## Urine metabolites of Swiss Webster mice mono-colonized with Clostridium sporogenes

Germ-free male Swiss Webster mice were colonized with Clostridium sporogenes, an anaerobe that ferments amino acids, and sampled four weeks later. C. sporogenes reductively metabolizes aromatic amino acids, producing compounds such as indolepropionic acid from tryptophan. Urine metabolites were matched to a library of authentic standards by retention time and mass.

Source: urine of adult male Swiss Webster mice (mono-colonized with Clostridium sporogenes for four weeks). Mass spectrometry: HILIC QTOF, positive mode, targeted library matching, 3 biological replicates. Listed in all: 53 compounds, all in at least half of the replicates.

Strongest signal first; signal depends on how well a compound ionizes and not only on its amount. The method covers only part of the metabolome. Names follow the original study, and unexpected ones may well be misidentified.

rank	molecule
1	Creatinine
2	Choline
3	1-Methylnicotinamide
4	Trigonelline
5	Creatine
6	Betaine
7	N6,N6,N6-Trimethyllysine
8	4-Guanidinobutanoic acid
9	Glycerophosphocholine
10	Nicotinamide
11	Allo-isoleucine or Isoleucine
12	Thiamine
13	Guanidinoacetic acid
14	Imidazoleacetic acid
15	Taurine
16	Cadaverine
17	N-Acetyllysine
18	Cytosine
19	Arginine
20	Putrescine
21	N-Acetylputrescine
22	Histamine
23	Tricarballylic acid
24	beta-Alanine or Sarcosine
25	Aspartyl-phenylalanine
26	Kynurenic acid
27	5-Methylcytosine
28	Indole-3-acetaldehyde
29	Homocitrulline
30	Glutamine
31	Spermine
32	Phenylalanine
33	Ferulic acid
34	Lumichrome
35	Methionine
36	Agmatine
37	Octanoylglycine
38	Lysine
39	Histidine
40	5-Methoxyindole-3-acetic acid
41	2-Aminophenol
42	Indolepropionic acid
43	Adipic acid
44	Raffinose
45	Indoleacetic acid
46	Cystathionine
47	Ornithine
48	Hypotaurine
49	Linolenic acid
50	Cortisone
51	3-Hydroxyphenylacetic acid
52	3,5-Dimethoxyphenol
53	2-Deoxyglucose or 6-Deoxygalactose

Creatinine, choline, 1-methylnicotinamide, trigonelline and creatine make up most of the signal, as is usual for mouse urine. Polyamines such as cadaverine, putrescine, spermine and agmatine are detected at low levels.